# Proteins co-immunoprecipitated with INTS7 versus control IgG from mouse bone marrow mesenchymal stem cells

INTS7 is a subunit of the Integrator complex, which processes the 3′ ends of small nuclear RNAs and regulates RNA polymerase II pausing. It has also been linked to the DNA damage response. In these cells, however, the study found INTS7 mainly in the cytoplasm rather than the nucleus. Endogenous INTS7 was immunoprecipitated with an anti-INTS7 antibody from lysates of cultured C57BL/6 mouse bone marrow mesenchymal stem cells, alongside a control IgG pull-down. The bound proteins were separated by SDS-PAGE and digested in the gel before analysis.

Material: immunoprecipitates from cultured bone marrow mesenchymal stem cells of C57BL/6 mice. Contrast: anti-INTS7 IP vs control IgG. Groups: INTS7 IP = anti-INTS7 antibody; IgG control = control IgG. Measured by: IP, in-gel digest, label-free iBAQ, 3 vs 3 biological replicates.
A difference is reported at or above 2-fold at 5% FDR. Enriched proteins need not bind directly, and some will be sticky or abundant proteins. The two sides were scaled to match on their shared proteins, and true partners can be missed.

Of 282 proteins compared, 1 was enriched.

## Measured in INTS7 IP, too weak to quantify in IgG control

| gene | protein name | replicates detected |
| --- | --- | --- |
| Ints7 | Integrator complex subunit 7 | 3/3 |

INTS7 itself is clearly enriched over the control IgG, being detected only in the INTS7 pull-down, which confirms that the antibody captures its target. Most proteins, such as ribosomal proteins, are recovered about equally by the control and are likely non-specific background. The three replicates are repeated pull-downs from one commercial stock of cells, not cells from separate mice.